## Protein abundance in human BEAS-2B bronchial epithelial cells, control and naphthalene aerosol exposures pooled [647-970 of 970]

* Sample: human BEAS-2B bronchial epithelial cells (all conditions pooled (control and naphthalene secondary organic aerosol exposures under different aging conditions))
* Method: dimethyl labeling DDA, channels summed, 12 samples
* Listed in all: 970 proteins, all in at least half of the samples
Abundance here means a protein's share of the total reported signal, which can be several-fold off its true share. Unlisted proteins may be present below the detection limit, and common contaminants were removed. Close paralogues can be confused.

| rank | symbol | description | abundance (ppm) | detected in |
| --- | --- | --- | --- | --- |
| 647 | HSP90AA4P | Putative heat shock protein HSP 90-alpha A4 | 120 | 9/12 |
| 648 | CYFIP1/CYFIP2 | Cytoplasmic FMR1-interacting protein 1 | 120 | 11/12 |
| 649 | BAX | Apoptosis regulator BAX | 120 | 10/12 |
| 650 | RPL23A | Large ribosomal subunit protein uL23 | 120 | 9/12 |
| 651 | RANGAP1 | Ran GTPase-activating protein 1 | 120 | 10/12 |
| 652 | CARS1 | Cysteine--tRNA ligase, cytoplasmic | 120 | 8/12 |
| 653 | CKAP4 | Cytoskeleton-associated protein 4 | 120 | 10/12 |
| 654 | ARF4 | ADP-ribosylation factor 4 | 120 | 11/12 |
| 655 | RPL4 | Large ribosomal subunit protein uL4 | 120 | 9/12 |
| 656 | NDUFV2 | NADH dehydrogenase [ubiquinone] flavoprotein 2, mitochondrial | 120 | 9/12 |
| 657 | ETFA | Electron transfer flavoprotein subunit alpha, mitochondrial | 120 | 12/12 |
| 658 | LYPLA1 | Acyl-protein thioesterase 1 | 120 | 11/12 |
| 659 | LSM8 | U6 snRNA-associated Sm-like protein LSm8 | 120 | 10/12 |
| 660 | RPS10 | Small ribosomal subunit protein eS10 | 120 | 7/12 |
| 661 | PSME1 | Proteasome activator complex subunit 1 | 120 | 11/12 |
| 662 | RBM4B/RBM4 | RNA-binding protein 4B | 120 | 9/12 |
| 663 | EFHD2 | EF-hand domain-containing protein D2 | 120 | 11/12 |
| 664 | NXN | Nucleoredoxin | 110 | 12/12 |
| 665 | TUBA1C | Tubulin alpha-1C chain | 110 | 12/12 |
| 666 | CTNNB1 | Catenin beta-1 | 110 | 9/12 |
| 667 | PFN2 | Profilin | 110 | 11/12 |
| 668 | PUF60 | Poly(U)-binding-splicing factor PUF60 | 110 | 11/12 |
| 669 | HAT1 | Histone acetyltransferase type B catalytic subunit | 110 | 11/12 |
| 670 | GHITM | Growth hormone-inducible transmembrane protein | 110 | 9/12 |
| 671 | CAPZA2 | F-actin-capping protein subunit alpha-2 | 110 | 11/12 |
| 672 | PNN | Pinin | 110 | 10/12 |
| 673 | HNRNPUL1 | Heterogeneous nuclear ribonucleoprotein U-like protein 1 | 110 | 8/12 |
| 674 | RPA3 | Replication protein A 14 kDa subunit | 110 | 9/12 |
| 675 | RBM12 | RNA-binding protein 12 | 110 | 8/12 |
| 676 | DPYSL2 | Dihydropyrimidinase-related protein 2 | 110 | 11/12 |
| 677 | RCC1 | Regulator of chromosome condensation | 110 | 11/12 |
| 678 | GLRX3 | Glutaredoxin-3 | 110 | 12/12 |
| 679 | PPM1G | Protein phosphatase 1G | 110 | 12/12 |
| 680 | PSMC3 | 26S proteasome regulatory subunit 6A | 110 | 11/12 |
| 681 | HNRNPA0 | Heterogeneous nuclear ribonucleoprotein A0 | 110 | 11/12 |
| 682 | PSMB5 | Proteasome subunit beta type-5 | 110 | 7/12 |
| 683 | GARS1 | Glycine--tRNA ligase | 110 | 11/12 |
| 684 | ARF5 | ADP-ribosylation factor 5 | 110 | 11/12 |
| 685 | ASPH | Aspartyl/asparaginyl beta-hydroxylase | 110 | 10/12 |
| 686 | DDT/DDTL | D-dopachrome decarboxylase | 110 | 8/12 |
| 687 | RPL10 | Large ribosomal subunit protein uL16 | 110 | 9/12 |
| 688 | EIF3M | Eukaryotic translation initiation factor 3 subunit M | 100 | 7/12 |
| 689 | NSFL1C | NSFL1 cofactor p47 | 100 | 9/12 |
| 690 | EIF1/EIF1B | Eukaryotic translation initiation factor 1 | 100 | 11/12 |
| 691 | OXSR1 | Serine/threonine-protein kinase OSR1 | 100 | 10/12 |
| 692 | TMEM43 | Transmembrane protein 43 | 100 | 9/12 |
| 693 | ITGB1 | Integrin beta-1 | 100 | 11/12 |
| 694 | CHD4 | Chromodomain-helicase-DNA-binding protein 4 | 100 | 10/12 |
| 695 | TSNAX | Translin-associated protein X | 100 | 8/12 |
| 696 | PPP2R1A | Serine/threonine-protein phosphatase 2A 65 kDa regulatory subunit A alpha isoform | 100 | 11/12 |
| 697 | MSH2 | DNA mismatch repair protein Msh2 | 100 | 11/12 |
| 698 | CPNE3 | Copine-3 | 100 | 11/12 |
| 699 | COTL1 | Coactosin-like protein | 100 | 9/12 |
| 700 | NUMA1 | Nuclear mitotic apparatus protein 1 | 100 | 11/12 |
| 701 | CAPN1 | Calpain-1 catalytic subunit | 99 | 9/12 |
| 702 | PRPF40A | Pre-mRNA-processing factor 40 homolog A | 99 | 7/12 |
| 703 | BLVRA | Biliverdin reductase A | 99 | 12/12 |
| 704 | SNCG | Gamma-synuclein | 98 | 11/12 |
| 705 | SMC4 | Structural maintenance of chromosomes protein 4 | 98 | 11/12 |
| 706 | SERPINB9 | Serpin B9 | 98 | 9/12 |
| 707 | PSMC5 | 26S proteasome regulatory subunit 8 | 98 | 12/12 |
| 708 | S100A14 | Protein S100-A14 | 98 | 8/12 |
| 709 | SAE1 | SUMO-activating enzyme subunit 1 | 97 | 7/12 |
| 710 | PSMD7 | 26S proteasome non-ATPase regulatory subunit 7 | 96 | 12/12 |
| 711 | COPE | Coatomer subunit epsilon | 96 | 11/12 |
| 712 | SF3A3 | Splicing factor 3A subunit 3 | 96 | 11/12 |
| 713 | CYB5B | Cytochrome b5 type B | 95 | 10/12 |
| 714 | NUP62 | Nuclear pore glycoprotein p62 | 95 | 11/12 |
| 715 | XRN2 | 5'-3' exoribonuclease 2 | 94 | 10/12 |
| 716 | ADSS2 | Adenylosuccinate synthetase isozyme 2 | 94 | 8/12 |
| 717 | ITPA | Inosine triphosphate pyrophosphatase | 93 | 11/12 |
| 718 | RRM1 | Ribonucleoside-diphosphate reductase large subunit | 92 | 10/12 |
| 719 | FTSJ3 | pre-rRNA 2'-O-ribose RNA methyltransferase FTSJ3 | 91 | 10/12 |
| 720 | SMARCA5 | SWI/SNF-related matrix-associated actin-dependent regulator of chromatin subfamily A member 5 | 91 | 9/12 |
| 721 | UQCRC2 | Cytochrome b-c1 complex subunit 2, mitochondrial | 91 | 10/12 |
| 722 | TUBA4A | Tubulin alpha-4A chain | 90 | 10/12 |
| 723 | CYB5A | Cytochrome b5 | 89 | 9/12 |
| 724 | NDUFS1 | NADH-ubiquinone oxidoreductase 75 kDa subunit, mitochondrial | 88 | 9/12 |
| 725 | HADH | Hydroxyacyl-coenzyme A dehydrogenase, mitochondrial | 87 | 9/12 |
| 726 | CAD | Multifunctional protein CAD | 87 | 10/12 |
| 727 | NUP155 | Nuclear pore complex protein Nup155 | 86 | 9/12 |
| 728 | PGM2 | Phosphopentomutase | 85 | 10/12 |
| 729 | IDH1 | Isocitrate dehydrogenase [NADP] cytoplasmic | 85 | 9/12 |
| 730 | TGM2 | Protein-glutamine gamma-glutamyltransferase 2 | 85 | 10/12 |
| 731 | LARS1 | Leucine--tRNA ligase, cytoplasmic | 85 | 11/12 |
| 732 | DYNLL2 | Dynein light chain 2, cytoplasmic | 85 | 12/12 |
| 733 | SSR1 | Translocon-associated protein subunit alpha | 84 | 9/12 |
| 734 | PMPCB | Mitochondrial-processing peptidase subunit beta | 84 | 10/12 |
| 735 | MXRA7 | Matrix-remodeling-associated protein 7 | 84 | 11/12 |
| 736 | RPS20 | Small ribosomal subunit protein uS10 | 84 | 7/12 |
| 737 | PLS1 | Plastin-1 | 83 | 10/12 |
| 738 | APEX1 | DNA repair nuclease/redox regulator APEX1 | 83 | 9/12 |
| 739 | COX5A | Cytochrome c oxidase subunit 5A, mitochondrial | 83 | 6/12 |
| 740 | SRRT | Serrate RNA effector molecule homolog | 82 | 9/12 |
| 741 | REEP5 | Receptor expression-enhancing protein 5 | 82 | 8/12 |
| 742 | PDHB | Pyruvate dehydrogenase E1 component subunit beta, mitochondrial | 82 | 11/12 |
| 743 | COX4I1 | Cytochrome c oxidase subunit 4 isoform 1, mitochondrial | 81 | 8/12 |
| 744 | NDUFA5 | NADH dehydrogenase [ubiquinone] 1 alpha subcomplex subunit 5 | 81 | 10/12 |
| 745 | AKR1B1 | Aldo-keto reductase family 1 member B1 | 81 | 11/12 |
| 746 | TOMM22 | Mitochondrial import receptor subunit TOM22 homolog | 80 | 11/12 |
| 747 | GDI1 | Rab GDP dissociation inhibitor alpha | 80 | 9/12 |
| 748 | TOMM40 | Mitochondrial import receptor subunit TOM40 homolog | 79 | 10/12 |
| 749 | CFL2 | Cofilin-2 | 78 | 10/12 |
| 750 | COLGALT1 | Procollagen galactosyltransferase 1 | 78 | 9/12 |
| 751 | PAFAH1B3 | Platelet-activating factor acetylhydrolase IB subunit alpha1 | 78 | 7/12 |
| 752 | CAPN2 | Calpain-2 catalytic subunit | 77 | 9/12 |
| 753 | PSMA4 | Proteasome subunit alpha type-4 | 77 | 6/12 |
| 754 | AIMP1 | Aminoacyl tRNA synthase complex-interacting multifunctional protein 1 | 77 | 10/12 |
| 755 | BPNT1 | 3'(2'),5'-bisphosphate nucleotidase 1 | 76 | 9/12 |
| 756 | POLR2E | DNA-directed RNA polymerases I, II, and III subunit RPABC1 | 76 | 7/12 |
| 757 | KPNA4 | Importin subunit alpha-3 | 76 | 7/12 |
| 758 | ATP1B1 | Sodium/potassium-transporting ATPase subunit beta-1 | 76 | 10/12 |
| 759 | SH3BGRL3 | SH3 domain-binding glutamic acid-rich-like protein 3 | 75 | 10/12 |
| 760 | TMSB10 | Thymosin beta-10 | 74 | 8/12 |
| 761 | IGF2BP3 | Insulin-like growth factor 2 mRNA-binding protein 3 | 74 | 10/12 |
| 762 | CNN2 | Calponin-2 | 73 | 8/12 |
| 763 | PPIL1 | Peptidyl-prolyl cis-trans isomerase-like 1 | 73 | 7/12 |
| 764 | CAST | Calpastatin | 73 | 8/12 |
| 765 | SNRPA | U1 small nuclear ribonucleoprotein A | 72 | 7/12 |
| 766 | ELOB | Elongin-B | 72 | 8/12 |
| 767 | UBE2M | NEDD8-conjugating enzyme Ubc12 | 72 | 10/12 |
| 768 | EDF1 | Endothelial differentiation-related factor 1 | 71 | 9/12 |
| 769 | UCHL3 | Ubiquitin carboxyl-terminal hydrolase isozyme L3 | 71 | 7/12 |
| 770 | TTLL12 | Tubulin--tyrosine ligase-like protein 12 | 70 | 9/12 |
| 771 | PSMB2 | Proteasome subunit beta type-2 | 70 | 6/12 |
| 772 | SARS1 | Serine--tRNA ligase, cytoplasmic | 70 | 8/12 |
| 773 | RPL27A | Large ribosomal subunit protein uL15 | 69 | 7/12 |
| 774 | PRKACA/PRKACB | cAMP-dependent protein kinase catalytic subunit alpha | 69 | 7/12 |
| 775 | TMOD3 | Tropomodulin-3 | 67 | 10/12 |
| 776 | CNP | 2',3'-cyclic-nucleotide 3'-phosphodiesterase | 67 | 11/12 |
| 777 | DBN1 | Drebrin | 67 | 10/12 |
| 778 | PSAT1 | Phosphoserine aminotransferase | 66 | 6/12 |
| 779 | YARS1 | Tyrosine--tRNA ligase, cytoplasmic | 66 | 8/12 |
| 780 | FHL1 | Four and a half LIM domains protein 1 | 65 | 10/12 |
| 781 | ATP5PD | ATP synthase peripheral stalk subunit d, mitochondrial | 65 | 7/12 |
| 782 | SEH1L | Nucleoporin SEH1 | 64 | 8/12 |
| 783 | TP53 | Cellular tumor antigen p53 | 64 | 7/12 |
| 784 | BZW1 | eIF5-mimic protein 2 | 64 | 10/12 |
| 785 | VBP1 | Prefoldin subunit 3 | 64 | 8/12 |
| 786 | ANP32E | Acidic leucine-rich nuclear phosphoprotein 32 family member E | 64 | 10/12 |
| 787 | AGPS | Alkyldihydroxyacetonephosphate synthase, peroxisomal | 63 | 10/12 |
| 788 | CPNE1 | Copine-1 | 62 | 8/12 |
| 789 | PAPSS1 | Bifunctional 3'-phosphoadenosine 5'-phosphosulfate synthase 1 | 62 | 10/12 |
| 790 | DDX19A/DDX19B | ATP-dependent RNA helicase DDX19A | 62 | 6/12 |
| 791 | ALDH9A1 | 4-trimethylaminobutyraldehyde dehydrogenase | 61 | 8/12 |
| 792 | GATD3 | Glutamine amidotransferase-like class 1 domain-containing protein 3, mitochondrial | 61 | 6/12 |
| 793 | VRK1 | Serine/threonine-protein kinase VRK1 | 61 | 11/12 |
| 794 | ZMPSTE24 | CAAX prenyl protease 1 homolog | 61 | 9/12 |
| 795 | SMC2 | Structural maintenance of chromosomes protein 2 | 60 | 9/12 |
| 796 | VAPB | Vesicle-associated membrane protein-associated protein B/C | 60 | 8/12 |
| 797 | SF3B5 | Splicing factor 3B subunit 5 | 59 | 9/12 |
| 798 | GNPDA1 | Glucosamine-6-phosphate deaminase 1 | 59 | 8/12 |
| 799 | HSBP1 | Heat shock factor-binding protein 1 | 58 | 10/12 |
| 800 | BAIAP2 | BAR/IMD domain-containing adapter protein 2 | 58 | 9/12 |
| 801 | ECH1 | Delta(3,5)-Delta(2,4)-dienoyl-CoA isomerase, mitochondrial | 57 | 11/12 |
| 802 | MRE11 | Double-strand break repair protein MRE11 | 57 | 8/12 |
| 803 | PCNP | PEST proteolytic signal-containing nuclear protein | 56 | 6/12 |
| 804 | IDH3A | Isocitrate dehydrogenase [NAD] subunit alpha, mitochondrial | 56 | 9/12 |
| 805 | FAF2 | FAS-associated factor 2 | 56 | 9/12 |
| 806 | CSNK2B | Casein kinase II subunit beta | 56 | 8/12 |
| 807 | SRSF1 | Serine/arginine-rich splicing factor 1 | 55 | 8/12 |
| 808 | OAT | Ornithine aminotransferase, mitochondrial | 55 | 8/12 |
| 809 | NAGK | N-acetyl-D-glucosamine kinase | 55 | 8/12 |
| 810 | PRMT5 | Protein arginine N-methyltransferase 5 | 55 | 7/12 |
| 811 | DRG1 | Developmentally-regulated GTP-binding protein 1 | 54 | 9/12 |
| 812 | SAR1A | Small COPII coat GTPase SAR1A | 54 | 6/12 |
| 813 | CYC1 | Cytochrome c1, heme protein, mitochondrial | 54 | 8/12 |
| 814 | TIAL1/TIA1 | Nucleolysin TIAR | 54 | 8/12 |
| 815 | RPS4X | Small ribosomal subunit protein eS4, X isoform | 54 | 7/12 |
| 816 | RTN4 | Reticulon-4 | 54 | 7/12 |
| 817 | APMAP | Adipocyte plasma membrane-associated protein | 54 | 8/12 |
| 818 | STAU1 | Double-stranded RNA-binding protein Staufen homolog 1 | 54 | 8/12 |
| 819 | UPF1 | Regulator of nonsense transcripts 1 | 53 | 9/12 |
| 820 | ARPC5L | Actin-related protein 2/3 complex subunit 5-like protein | 53 | 10/12 |
| 821 | POLR2H | DNA-directed RNA polymerases I, II, and III subunit RPABC3 | 53 | 7/12 |
| 822 | CPSF6 | Cleavage and polyadenylation specificity factor subunit 6 | 53 | 9/12 |
| 823 | RAB35 | Ras-related protein Rab-35 | 53 | 6/12 |
| 824 | GNAS | Guanine nucleotide-binding protein G(s) subunit alpha isoforms short | 53 | 8/12 |
| 825 | PPA1 | Inorganic pyrophosphatase | 53 | 8/12 |
| 826 | ADIRF | Adipogenesis regulatory factor | 52 | 6/12 |
| 827 | MCM7 | DNA replication licensing factor MCM7 | 51 | 7/12 |
| 828 | PSMD6 | 26S proteasome non-ATPase regulatory subunit 6 | 51 | 7/12 |
| 829 | RPL31 | Large ribosomal subunit protein eL31 | 51 | 6/12 |
| 830 | NUDT5 | ADP-sugar pyrophosphatase | 51 | 7/12 |
| 831 | ERO1A | ERO1-like protein alpha | 50 | 8/12 |
| 832 | RPL11 | Large ribosomal subunit protein uL5 | 50 | 8/12 |
| 833 | ITGA3 | Integrin alpha-3 | 50 | 6/12 |
| 834 | LONP1 | Lon protease homolog, mitochondrial | 49 | 11/12 |
| 835 | POGLUT1 | Protein O-glucosyltransferase 1 | 49 | 7/12 |
| 836 | SRP9 | Signal recognition particle 9 kDa protein | 49 | 6/12 |
| 837 | ETFB | Electron transfer flavoprotein subunit beta | 49 | 8/12 |
| 838 | FARSB | Phenylalanine--tRNA ligase beta subunit | 49 | 7/12 |
| 839 | SMC1A | Structural maintenance of chromosomes protein 1A | 49 | 7/12 |
| 840 | SERPINH1 | Serpin H1 | 48 | 7/12 |
| 841 | NAPRT | Nicotinate phosphoribosyltransferase | 47 | 9/12 |
| 842 | RANBP3 | Ran-binding protein 3 | 47 | 7/12 |
| 843 | UGGT1 | UDP-glucose:glycoprotein glucosyltransferase 1 | 47 | 8/12 |
| 844 | RBM39 | RNA-binding protein 39 | 47 | 8/12 |
| 845 | DNAJB11 | DnaJ homolog subfamily B member 11 | 47 | 9/12 |
| 846 | CACYBP | Calcyclin-binding protein | 47 | 8/12 |
| 847 | NPLOC4 | Nuclear protein localization protein 4 homolog | 47 | 6/12 |
| 848 | STAT1 | Signal transducer and activator of transcription 1-alpha/beta | 47 | 7/12 |
| 849 | SMARCC2 | SWI/SNF complex subunit SMARCC2 | 46 | 6/12 |
| 850 | APEH | Acylamino-acid-releasing enzyme | 46 | 7/12 |
| 851 | PGM1 | Phosphoglucomutase-1 | 46 | 9/12 |
| 852 | DDX42 | ATP-dependent RNA helicase DDX42 | 46 | 9/12 |
| 853 | TCERG1 | Transcription elongation regulator 1 | 45 | 8/12 |
| 854 | RPL9 | Large ribosomal subunit protein uL6 | 45 | 6/12 |
| 855 | YBX3 | Y-box-binding protein 3 | 45 | 9/12 |
| 856 | IGF2BP2 | Insulin-like growth factor 2 mRNA-binding protein 2 | 45 | 8/12 |
| 857 | DDX23 | Probable ATP-dependent RNA helicase DDX23 | 44 | 7/12 |
| 858 | SUCLG1 | Succinate--CoA ligase [ADP/GDP-forming] subunit alpha, mitochondrial | 43 | 9/12 |
| 859 | PYCARD | Apoptosis-associated speck-like protein containing a CARD | 43 | 9/12 |
| 860 | MTHFD1 | C-1-tetrahydrofolate synthase, cytoplasmic | 43 | 7/12 |
| 861 | POLR2B | DNA-directed RNA polymerase II subunit RPB2 | 43 | 9/12 |
| 862 | ABRACL | Costars family protein ABRACL | 42 | 6/12 |
| 863 | HK1 | Hexokinase-1 | 42 | 7/12 |
| 864 | ITGA6 | Integrin alpha-6 | 42 | 9/12 |
| 865 | ASNS | Asparagine synthetase [glutamine-hydrolyzing] | 42 | 6/12 |
| 866 | CAND1 | Cullin-associated NEDD8-dissociated protein 1 | 41 | 7/12 |
| 867 | ACAT1 | Acetyl-CoA acetyltransferase, mitochondrial | 41 | 8/12 |
| 868 | PSME3 | Proteasome activator complex subunit 3 | 41 | 7/12 |
| 869 | COPB2 | Coatomer subunit beta' | 40 | 9/12 |
| 870 | PSME2 | Proteasome activator complex subunit 2 | 39 | 8/12 |
| 871 | MARS1 | Methionine--tRNA ligase, cytoplasmic | 39 | 7/12 |
| 872 | RRP9 | U3 small nucleolar RNA-interacting protein 2 | 38 | 8/12 |
| 873 | TAX1BP3 | Tax1-binding protein 3 | 38 | 9/12 |
| 874 | PSMC1 | 26S proteasome regulatory subunit 4 | 38 | 9/12 |
| 875 | CHLSN | Protein cholesin | 38 | 6/12 |
| 876 | CNPY2 | Protein canopy homolog 2 | 38 | 6/12 |
| 877 | DHRS7 | Dehydrogenase/reductase SDR family member 7 | 37 | 7/12 |
| 878 | RBM25 | RNA-binding protein 25 | 36 | 8/12 |
| 879 | RRAS/RRAS2 | Ras-related protein R-Ras | 36 | 9/12 |
| 880 | SCRN1 | Secernin-1 | 36 | 6/12 |
| 881 | DCXR | L-xylulose reductase | 35 | 6/12 |
| 882 | CTTN | Src substrate cortactin | 35 | 6/12 |
| 883 | SMC3 | Structural maintenance of chromosomes protein 3 | 35 | 8/12 |
| 884 | HMOX1 | Heme oxygenase 1 | 35 | 6/12 |
| 885 | TWF1 | Twinfilin-1 | 35 | 6/12 |
| 886 | NDUFS3 | NADH dehydrogenase [ubiquinone] iron-sulfur protein 3, mitochondrial | 35 | 8/12 |
| 887 | SARNP | SAP domain-containing ribonucleoprotein | 34 | 7/12 |
| 888 | MCMBP | Mini-chromosome maintenance complex-binding protein | 34 | 7/12 |
| 889 | XPO1 | Exportin-1 | 34 | 7/12 |
| 890 | PYGB | Glycogen phosphorylase, brain form | 34 | 7/12 |
| 891 | SEC13 | Protein SEC13 homolog | 33 | 7/12 |
| 892 | PGRMC1 | Membrane-associated progesterone receptor component 1 | 33 | 8/12 |
| 893 | SKIC8 | Superkiller complex protein 8 | 33 | 9/12 |
| 894 | PRPS2/PRPS1L1/PRPS1 | Ribose-phosphate pyrophosphokinase 2 | 33 | 7/12 |
| 895 | TNPO2 | Transportin-2 | 32 | 7/12 |
| 896 | EIF4G2 | Eukaryotic translation initiation factor 4 gamma 2 | 32 | 7/12 |
| 897 | NDUFV1 | NADH dehydrogenase [ubiquinone] flavoprotein 1, mitochondrial | 32 | 9/12 |
| 898 | THOP1 | Thimet oligopeptidase | 31 | 6/12 |
| 899 | ZNF207 | BUB3-interacting and GLEBS motif-containing protein ZNF207 | 31 | 7/12 |
| 900 | ARPC2 | Actin-related protein 2/3 complex subunit 2 | 31 | 6/12 |
| 901 | HADHB | Trifunctional enzyme subunit beta, mitochondrial | 31 | 9/12 |
| 902 | ACSL3 | Fatty acid CoA ligase Acsl3 | 31 | 9/12 |
| 903 | CLINT1 | Clathrin interactor 1 | 31 | 7/12 |
| 904 | CSRP1 | Cysteine and glycine-rich protein 1 | 30 | 6/12 |
| 905 | NAPA | Alpha-soluble NSF attachment protein | 30 | 7/12 |
| 906 | RNPS1 | RNA-binding protein with serine-rich domain 1 | 30 | 6/12 |
| 907 | GAA | Lysosomal alpha-glucosidase | 30 | 8/12 |
| 908 | HDAC2 | Histone deacetylase 2 | 29 | 7/12 |
| 909 | TRAP1 | Heat shock protein 75 kDa, mitochondrial | 29 | 7/12 |
| 910 | RBBP7 | Histone-binding protein RBBP7 | 29 | 7/12 |
| 911 | SEC24C | Protein transport protein Sec24C | 28 | 7/12 |
| 912 | SURF4 | Surfeit locus protein 4 | 28 | 8/12 |
| 913 | EMG1 | Ribosomal RNA small subunit methyltransferase NEP1 | 28 | 6/12 |
| 914 | STXBP2 | Syntaxin-binding protein 2 | 27 | 6/12 |
| 915 | DHCR24 | Delta(24)-sterol reductase | 27 | 6/12 |
| 916 | CSDE1 | Cold shock domain-containing protein E1 | 26 | 6/12 |
| 917 | PLIN3 | Perilipin-3 | 26 | 6/12 |
| 918 | YES1/SRC/FYN | Tyrosine-protein kinase Yes | 26 | 8/12 |
| 919 | BCLAF1 | Bcl-2-associated transcription factor 1 | 25 | 8/12 |
| 920 | SEC23B/SEC23A | Protein transport protein Sec23B | 25 | 6/12 |
| 921 | EBNA1BP2 | Probable rRNA-processing protein EBP2 | 25 | 7/12 |
| 922 | UCHL1 | Ubiquitin carboxyl-terminal hydrolase isozyme L1 | 25 | 6/12 |
| 923 | ADAR | Double-stranded RNA-specific adenosine deaminase | 25 | 7/12 |
| 924 | ME1 | NADP-dependent malic enzyme | 25 | 6/12 |
| 925 | GNAI3 | Guanine nucleotide-binding protein G(i) subunit alpha-3 | 24 | 7/12 |
| 926 | GCN1 | Stalled ribosome sensor GCN1 | 24 | 6/12 |
| 927 | RPL7 | Large ribosomal subunit protein uL30 | 24 | 7/12 |
| 928 | BMS1 | Ribosome biogenesis protein BMS1 homolog | 24 | 6/12 |
| 929 | AKAP12 | A-kinase anchor protein 12 | 23 | 6/12 |
| 930 | CPT2 | Carnitine O-palmitoyltransferase 2, mitochondrial | 23 | 6/12 |
| 931 | ADPRHL1 | ADP-ribosylhydrolase like 1 | 23 | 6/12 |
| 932 | MYO1B | Unconventional myosin-Ib | 22 | 7/12 |
| 933 | AP1B1 | AP-1 complex subunit beta-1 | 22 | 6/12 |
| 934 | EPHX1 | Epoxide hydrolase 1 | 21 | 7/12 |
| 935 | DDX46 | Probable ATP-dependent RNA helicase DDX46 | 21 | 7/12 |
| 936 | DCTN2 | Dynactin subunit 2 | 20 | 6/12 |
| 937 | DIAPH1 | Protein diaphanous homolog 1 | 20 | 6/12 |
| 938 | GIPC1 | PDZ domain-containing protein GIPC1 | 20 | 8/12 |
| 939 | ISOC1 | Isochorismatase domain-containing protein 1 | 19 | 6/12 |
| 940 | ACBD3 | Golgi resident protein GCP60 | 19 | 7/12 |
| 941 | AP2A1 | AP-2 complex subunit alpha-1 | 19 | 7/12 |
| 942 | IDH3G | Isocitrate dehydrogenase [NAD] subunit gamma, mitochondrial | 18 | 6/12 |
| 943 | LGALS3 | Galectin-3 | 18 | 6/12 |
| 944 | ACAA2 | 3-ketoacyl-CoA thiolase, mitochondrial | 18 | 6/12 |
| 945 | EXOSC7 | Exosome complex component RRP42 | 18 | 6/12 |
| 946 | TPM1 | Tropomyosin alpha-1 chain | 17 | 7/12 |
| 947 | RPS11 | Small ribosomal subunit protein uS17 | 17 | 6/12 |
| 948 | DDX39A | ATP-dependent RNA helicase DDX39A | 17 | 6/12 |
| 949 | TACO1 | Translational activator of cytochrome c oxidase 1 | 17 | 7/12 |
| 950 | PDHA1 | Pyruvate dehydrogenase E1 component subunit alpha, somatic form, mitochondrial | 17 | 6/12 |
| 951 | THRAP3 | Thyroid hormone receptor-associated protein 3 | 17 | 6/12 |
| 952 | CNBP | CCHC-type zinc finger nucleic acid binding protein | 17 | 6/12 |
| 953 | RPRD1B | Regulation of nuclear pre-mRNA domain-containing protein 1B | 16 | 7/12 |
| 954 | MTREX | Exosome RNA helicase MTR4 | 16 | 6/12 |
| 955 | ENSA | Alpha-endosulfine | 16 | 6/12 |
| 956 | PRKAR1A | cAMP-dependent protein kinase type I-alpha regulatory subunit | 16 | 7/12 |
| 957 | LNPEP | Leucyl-cystinyl aminopeptidase | 16 | 7/12 |
| 958 | LUC7L2/LUC7L | Putative RNA-binding protein Luc7-like 2 | 15 | 6/12 |
| 959 | IDE | Insulin-degrading enzyme | 15 | 6/12 |
| 960 | MRPS27 | Small ribosomal subunit protein mS27 | 15 | 9/12 |
| 961 | SPTLC1 | Serine palmitoyltransferase 1 | 14 | 6/12 |
| 962 | ACSS2 | Acetyl-coenzyme A synthetase, cytoplasmic | 14 | 6/12 |
| 963 | PFKL/PFKP | ATP-dependent 6-phosphofructokinase, liver type | 13 | 6/12 |
| 964 | WDHD1 | WD repeat and HMG-box DNA-binding protein 1 | 13 | 7/12 |
| 965 | ESYT1 | Extended synaptotagmin-1 | 13 | 7/12 |
| 966 | NSUN2 | RNA cytosine C(5)-methyltransferase NSUN2 | 12 | 6/12 |
| 967 | NOMO1/NOMO3/NOMO2 | BOS complex subunit NOMO1 | 12 | 6/12 |
| 968 | CAT | Catalase | 10 | 6/12 |
| 969 | DCTN1 | Dynactin subunit 1 | 10 | 6/12 |
| 970 | PPA2 | Inorganic pyrophosphatase 2, mitochondrial | 9.5 | 6/12 |